Title: Serpine2 (Glia-derived nexin), Mus musculus

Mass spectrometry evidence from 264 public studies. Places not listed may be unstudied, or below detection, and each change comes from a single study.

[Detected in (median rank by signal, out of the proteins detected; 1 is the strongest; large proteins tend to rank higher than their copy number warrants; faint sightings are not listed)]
• seminal vesicle fluid  no. 13 of 530 (2 studies, 8 to 18)
• nucleus pulposus  no. 81 of 4300 (1 study)
• prostate  no. 240 of 3100 (2 studies, 110 to 370)
• spinal cord neural stem cells  no. 420 of 5400 (1 study)
• aortic arch  no. 260 of 1700 (3 studies, 240 to 1400)
• saliva  no. 340 of 2700 (1 study)
• spinal cord stem cell cultures  no. 540 of 4900 (1 study)
• aorta  no. 480 of 3600 (5 studies, 300 to 800)
• lineage-negative bone marrow cells  no. 550 of 4000 (1 study)
• pulmonary artery smooth muscle cells  no. 420 of 2200 (1 study)
• thoracic aorta  no. 670 of 4400 (2 studies, 400 to 930)
• neural stem cells  no. 560 of 2700 (2 studies, 240 to 870)
• brainstem  no. 890 of 5000 (2 studies, 420 to 1400)
• aortic root  no. 650 of 2400 (1 study)
• cerebrospinal fluid  no. 580 of 1800 (5 studies, 320 to 670)
• cochlea  no. 560 of 1500 (1 study)
• blood basophils  no. 920 of 3700 (1 study)
• cortex  no. 1200 of 6700 (1 study)
• γδT17 cells  no. 1200 of 6100 (1 study)
• blood myeloid cells  no. 1200 of 6000 (1 study)
• blood serum  no. 420 of 680 (4 studies, 64 to 520)
• tendon  no. 960 of 3600 (1 study)
• bone marrow  no. 1400 of 6200 (3 studies, 1000 to 1600)
• femur  no. 1100 of 3700 (2 studies, 190 to 2000)
• gonadal adipose tissue  no. 1500 of 6400 (1 study)
• cortical neurons  no. 1400 of 5800 (4 studies, 850 to 4600)
• glomerulus  no. 1600 of 7400 (2 studies, 520 to 2700)
• astrocytes  no. 1700 of 6800 (2 studies, 1200 to 2200)
• splenic red pulp macrophages  no. 1600 of 6400 (1 study)
• right ventricle  no. 1400 of 4900 (1 study)
• blood plasma  no. 620 of 900 (4 studies, 350 to 1500)
• quadriceps muscle  no. 1400 of 4700 (2 studies, 410 to 2500)
• mini-oocytes  no. 1700 of 6000 (1 study)
• granulosa cells  no. 1200 of 3200 (1 study)
• ovary  no. 1800 of 6900 (2 studies, 1200 to 2400)
• lung tumor  no. 1500 of 4400 (1 study)
• microglia  no. 1800 of 6300 (7 studies, 220 to 2800)
• hippocampal neurons  no. 2000 of 7300 (2 studies, 1700 to 2300)
• synovial fluid  no. 1000 of 2000 (1 study)
• spleen  no. 2100 of 7500 (9 studies, middle half 1300 to 2400)
• large intestine  no. 2100 of 7300 (1 study)
• urine  no. 1100 of 2000 (1 study)
• CD8+ T cells  no. 2000 of 6900 (6 studies, 650 to 4800)
• cortical cultures  no. 1600 of 4200 (1 study)
• embryo head  no. 2200 of 7400 (1 study)
• olfactory bulb  no. 1700 of 4800 (2 studies, 730 to 2800)
• stomach  no. 2200 of 7100 (1 study)
• neural progenitor cells  no. 1300 of 2400 (1 study)
• thalamus  no. 2500 of 8800 (1 study)
• heart  no. 1900 of 4900 (5 studies, 260 to 4400)
• forebrain  no. 2300 of 7600 (1 study)
• cultured microglia  no. 2300 of 7000 (1 study)
• T cells  no. 2400 of 7400 (1 study)
• cytotoxic T cells  no. 2200 of 6400 (4 studies, 1600 to 2600)
• cortical cultures (Mus musculus with Human alphaherpesvirus 1)  no. 1800 of 4100 (1 study)
• nucleus accumbens  no. 2000 of 5400 (1 study)
• lung  no. 2400 of 7000 (9 studies, middle half 1900 to 3000)
• podocytes  no. 2500 of 7400 (1 study)
• forearm bone  no. 2400 of 6400 (1 study)
• pelvis  no. 2400 of 6100 (1 study)
• tenocytes  no. 2500 of 6200 (1 study)
• bone marrow inflammatory monocytes  no. 2600 of 6700 (1 study)
• embryonic fibroblasts  no. 2600 of 6400 (11 studies, middle half 1100 to 3700)
• blastocyst  no. 2100 of 4200 (1 study)
• hippocampus  no. 2400 of 5300 (20 studies, middle half 2100 to 3000)
• oocytes  no. 2100 of 3700 (1 study)
• cerebral cortex  no. 2800 of 6600 (5 studies, 1700 to 3400)
• liver endothelial cells  no. 2200 of 4100 (1 study)
• posterior presomitic mesoderm  no. 3000 of 7400 (1 study)
• skeletal muscle  no. 2100 of 3600 (5 studies, 1300 to 5700)
• primary neurons  no. 3300 of 9200 (1 study)
• tibialis anterior muscle  no. 1800 of 2800 (1 study)
• gastrocnemius muscle  no. 2400 of 4700 (2 studies)
• brain  no. 2700 of 5800 (25 studies, middle half 1900 to 3400)
• spinal cord  no. 2600 of 5300 (2 studies, 1600 to 3600)
• peripheral nerve  no. 1900 of 2900 (1 study)
• cortical astrocytes  no. 3000 of 6500 (1 study)
• prefrontal cortex  no. 3000 of 6300 (2 studies, 2900 to 3000)
• cerebellum  no. 3000 of 6300 (4 studies, 84 to 4400)
• bone marrow neutrophils  no. 2500 of 4200 (1 study)
• ventral tegmental area  no. 2100 of 3200 (1 study)
• T-cell blasts  no. 2500 of 4100 (1 study)
• hypothalamus  no. 3100 of 6200 (6 studies, 2100 to 3700)
• mesangial cells  no. 2300 of 3500 (1 study)
• calvaria  no. 2700 of 4600 (1 study)
• kidney  no. 3400 of 7100 (6 studies, 2500 to 5200)
• anterior presomitic mesoderm  no. 3500 of 7500 (1 study)
• glomeruli  no. 4000 of 9700 (1 study)
• forepaw  no. 2400 of 3500 (1 study)
• midbrain  no. 3000 of 5100 (1 study)
• striatum  no. 3200 of 5700 (7 studies, 2100 to 3400)
• calvarial osteoblasts  no. 3000 of 4800 (1 study)
• cortico-hippocampal neurons  no. 2600 of 3800 (1 study)
• preosteoclasts  no. 3300 of 5600 (1 study)
• liver  no. 3700 of 6800 (18 studies, middle half 3100 to 4200)
• heart left ventricle  no. 3200 of 5100 (1 study)
• dorsal root ganglion  no. 4200 of 8800 (2 studies, 3500 to 4900)
• fibroblasts  no. 4000 of 7900 (1 study)
• subcutaneous white adipose tissue  no. 3800 of 7100 (2 studies, 2100 to 5600)
• C2C12 cells  no. 4000 of 7200 (1 study)
• right atrium  no. 3500 of 5500 (2 studies, 3200 to 3700)
• sciatic nerve  no. 3900 of 6700 (4 studies, 2100 to 4800)
• somites  no. 4200 of 7500 (1 study)
• colon  no. 4000 of 6000 (2 studies, 2200 to 5800)
• cardiac outflow tract  no. 4300 of 6200 (1 study)
• thymus  no. 4900 of 7900 (2 studies, 4800 to 5000)
• CD4+ T cells  no. 4800 of 7400 (2 studies, 4700 to 4900)
• brain endothelial cells  no. 4800 of 7200 (1 study)
• Th2 cells  no. 4800 of 7100 (1 study)
• kidney glomerulus  no. 5500 of 8800 (1 study)
• subcutaneous adipose tissue  no. 5800 of 8700 (1 study)

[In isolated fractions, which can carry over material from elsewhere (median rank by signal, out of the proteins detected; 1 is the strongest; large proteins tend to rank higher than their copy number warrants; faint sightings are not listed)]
• blood serum, depleted of abundant proteins  no. 30 of 1700 (2 studies, 15 to 44)
• mouse embryonic fibroblasts, extracellular vesicles  no. 17 of 380 (1 study)
• cortical cultures, culture medium  no. 58 of 2500 (1 study)
• prostate organoids, culture medium  no. 34 of 310 (1 study)
• blood plasma, extracellular vesicles  no. 77 of 1500 (1 study)
• astrocytes, culture medium  no. 190 of 3400 (1 study)
• MC3T3-E1 osteoblasts, extracellular vesicles  no. 120 of 650 (1 study)
• prostate dorsolateral lobe, extracellular matrix  no. 170 of 1200 (1 study)
• blood serum, HDL  no. 130 of 610 (1 study)
• MC3T3-E1 cells, matrix vesicles  no. 230 of 1600 (1 study)
• cortical cultures, culture medium (Mus musculus with Human alphaherpesvirus 1)  no. 290 of 2600 (1 study)
• brain, peptide fraction (molecular weight cut-off filtrate)  no. 200 of 680 (1 study)
• reprogrammed hepatocytes, culture medium  no. 350 of 1700 (1 study)
• SCLC cells, extracellular vesicles  no. 490 of 2300 (1 study)
• lung, nuclear extract  no. 1800 of 7400 (1 study)

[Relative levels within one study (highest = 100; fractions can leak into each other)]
• cultured microglia 100, microglia 75
• brain 100, liver 32, kidney 31
• bone marrow 100, lung 92, spleen 84, skeletal muscle 75, down to liver 24
• dorsal spinal cord 100, dorsal root ganglion 76, sciatic nerve 51, paw skin 32
• posterior presomitic mesoderm 100, anterior presomitic mesoderm 66, somites 41
• olfactory bulb 100, tectum 87, striatum 71, septum 59, down to cerebellum 35
• fractions of 4T1 cells: small extracellular vesicles 100, blebbisomes 31, motile vesicles 9, large extracellular vesicles 3, down to 2800 g pellet 3

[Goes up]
• conditioned medium of lethally irradiated mouse 3T3-J2 fibroblast feeder cells; low-quality vs standard-quality feeder layer, medium at 6 h: quantified only in LQ 6 h (n=3)
• conditioned medium of lethally irradiated mouse 3T3-J2 fibroblast feeder cells; low-quality vs standard-quality feeder layer, medium at 16 h: 7.4x (n=3)
• aorta segments of adult male Ldlr-/- mice; angiotensin II infusion vs saline: 1.6x (n=48)
• whole aorta of Srf-floxed mice treated with tamoxifen; smooth muscle Srf knockout vs Cre-negative control: 2.4x (n=6)
• whole aorta of Srf-floxed mice treated with tamoxifen; smooth muscle Srf knockout vs Cre-negative control, both infused with angiotensin II: 1.6x (n=6)
• blastocysts from C57BL/6J female x PWK/PhJ male mice, cultured in vitro from 8-cell embryos vs full-grown oocytes of C57BL/6J female mice; blastocyst vs full-grown oocyte: quantified only in Blastocyst (n=2)
• single pre-implantation mouse embryos; FOXO inhibitor vs none, both under mTOR inhibitor for 5 days: 4.5x (n=4)
• primary CD4+ T cells from mice transduced with an empty vector; CD3/CD28 activation for 24 h vs non-stimulated, empty vector: 1.8x (n=4)
• primary CD4+ T cells from mice transduced with an empty vector; CD3/CD28 activation for 48 h vs non-stimulated, empty vector: 3.6x (n=4)
• cochleae of male BALB/c mice vs cochleae of adult male BALB/c mice; neonatal vs normal-hearing adult: quantified only in Neonate (n=3)
• in vitro activated cytotoxic T lymphocytes from mouse, maintained in IL-2; Usp30 knockout vs wild type, IL-2 maintained: 1.6x (n=4)
• mouse embryonic fibroblasts and early iPSC colonies during reprogramming with Yamanaka factors; CYLD-deficient vs wild-type, day 3 of reprogramming: 2.4x (n=3)
• mouse embryonic fibroblasts and early iPSC colonies during reprogramming with Yamanaka factors; CYLD-deficient vs wild-type, day 4 of reprogramming: 4.2x (n=3)
• hippocampus of adult mice; type 2 diabetes (DMSO vehicle) vs healthy control: 2.7x (n=4)
• kidney of adult mice; unilateral ureteral obstruction vs sham operation: quantified only in UUO (n=5)
• kidney of mice with hepatocyte-specific Uox deletion and control mice; liver-specific Uox knockout vs control: 1.8x (n=6)
• liver of BALB/c nude mice; SEKI melanoma xenograft cachexia vs tumour-free controls, females: 1.6x (n=2)
• liver of BALB/c nude mice; SEKI melanoma xenograft cachexia vs tumour-free controls, males: 1.8x (n=2)
• lung tissue of mice; bleomycin-induced fibrosis at day 28 vs healthy day 0: 2.2x (n=4)
• lung tissue of mice; bleomycin vs saline, in Vcan heterozygous mice: 15x (n=3)
• lung of adult C57BL/6J mice; bleomycin (21 days) vs PBS, in wild type: 1.5x (n=3)
• neocortex lysate of CD-1 mice; P0 vs E17: 3.6x (n=3)
• pancreas of mice; cerulein-induced acute pancreatitis vs sham: 1.6x (n=6)
• right ventricle of mice; Pkp2 conditional knockout vs control: 2.1x (n=5)
• sciatic nerve of 4-week-old female mice; spared nerve injury vs sham surgery, 7 days after: 1.5x (n=6)
• sciatic nerve of 4-week-old female mice; spared nerve injury vs sham surgery, 14 days after: 2.4x (n=5)
• sciatic nerve of 4-week-old male mice; spared nerve injury vs sham surgery, 14 days after: 2.1x (n=6)
• spleen of C57BL/6J mice; 4 weeks vs 1 week of age: 1.6x (n=10)
• spleen of C57BL/6J mice; 8 weeks vs 4 weeks of age: 1.6x (n=10)
• superior mesenteric artery of 14-week-old mice; smooth muscle-specific LRP1 knockout vs wild type: 3.7x (n=4)
• murine T cells; hypoxia vs normoxia, wild type: 2.8x (n=4)

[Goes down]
• blood plasma of C57BL/6 (Black) mice; 5 days after Trypanosoma brucei brucei infection vs before infection, in control Black mice: 13x (n=4)
• FACS-sorted blood progenitor cells from mice; GATA-2 -77 enhancer mutant vs wild type: 6.1x (n=3)
• brain of C57BL/6J mice; 4 weeks vs 1 week of age: 2.5x (n=9)
• small extracellular vesicles from mouse brain endothelial cells; 1 µM angiotensin II vs control: 2.6x (n=3)
• cultured primary cortical neurons from mouse embryos (DIV7); glutamate (240 min) vs untreated: 2.3x (n=3)
• cultured dorsal root ganglion explants of adult wild-type mice; oxaliplatin (50 uM, 48 h) vs vehicle: 1.7x (n=4)
• gastrocnemius muscle of adult male mice; COX10 knockout vs wild type: 2.9x (n=3)
• medium conditioned for 24 h by gonadal white adipose tissue adipocytes from high-fat-diet-fed mice; medium from Atg7 knockout adipocytes vs medium from wild type adipocytes, both on high-fat diet: 2.4x (n=4)
• hippocampus of adult mice; trichostatin A vs DMSO vehicle, in type 2 diabetic mice: 5.2x (n=5)
• kidney of C57BL/6J mice; 4 weeks vs 1 week of age: 5.1x (n=10)
• liver of mice fed a choline-deficient, L-amino acid-defined, high-fat diet; CGI-58 ASO vs control ASO, both on CDAHFD: 1.5x (n=6)
• liver of mice fed a choline-deficient, L-amino acid-defined, high-fat diet; Cideb ASO vs control ASO, both on CDAHFD: 1.6x (n=6)
• livers of adult female mice after 24 h fasting; hepatocyte Tsc1 knockout vs wild type: 1.6x (n=4)
• livers of adult female mice after 24 h fasting; hepatocyte Tsc1 knockout with RagA GTP vs wild type: 1.5x (n=4)
• lung of adult C57BL/6J mice; Adh5 knockout vs wild type, both bleomycin-treated: 1.3x (n=3)
• mouse macrophages in culture; Neisseria OMVs (50 µg/mL, 24 h) vs PBS: 4.1x (n=3)
• matrix vesicles isolated from extracellular matrix of MC3T3-E1 mouse osteoblast cultures; day 21 vs day 7 of osteogenic differentiation: 1.4x (n=3)
• cultured NG2-positive pericytes from mouse skin; siRNA knockdown vs negative control siRNA: 1.7x (n=3)

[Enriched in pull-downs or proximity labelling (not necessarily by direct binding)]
• anti-HA pull-downs from immortalized mouse embryonic fibroblasts; LysoTag lysosome IP vs mock IP, wild-type VPS35: 25x (n=6)
• anti-HA pull-downs from immortalized mouse embryonic fibroblasts; LysoTag lysosome IP vs mock IP, VPS35 D620N: 25x (n=6)
• anti-HA pull-downs from homozygous VPS35 D620N knock-in mouse embryonic fibroblasts; LysoTag lysosome IP vs mock IP: 13x (n=6)
• lysosome immunoprecipitates from liver of adult mice; LysoTag (L+) lysosome IP vs control (L-) IP: 43x (n=3)

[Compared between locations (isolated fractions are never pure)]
• extracellular vesicles from mouse 4T1 breast cancer cells; MoVes vs small EVs: 8.1x lower (n=3)
• Mus musculus; brain capillary fraction vs whole brain lysate: 2.5x lower (n=4)
• Mus musculus; kidney vs brain: 3.3x lower (n=2)
• Mus musculus; liver vs brain: 3.1x lower (n=2)
• Mus musculus nuclear extract; lung vs liver, ZT7: 10x higher (n=3)
• Mus musculus; mesangial cells vs endothelial cells: quantified only in mesangial (n=5)
• Mus musculus T-cell blasts; exosomes vs parental cell lysate: 10x higher (n=3)
• soleus muscle of mice, dissected into parts; tendon vs central muscle: 4.2x higher (n=4)
• soleus muscle of mice, dissected into parts; tendon vs muscle-tendon junction: 13x higher (n=4)